== Cricetulus griseus Sf3a3 (Splicing factor 3A subunit 3) ==

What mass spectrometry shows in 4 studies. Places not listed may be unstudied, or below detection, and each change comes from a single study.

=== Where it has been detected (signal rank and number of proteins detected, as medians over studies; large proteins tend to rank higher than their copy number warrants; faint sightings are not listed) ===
• CHO-K1GS cells  no. 500 of 4700 (1 study)
• CHO-K1 cells  no. 500 of 4400 (3 studies, 440 to 950)
• CHO cells  no. 310 of 1100 (1 study)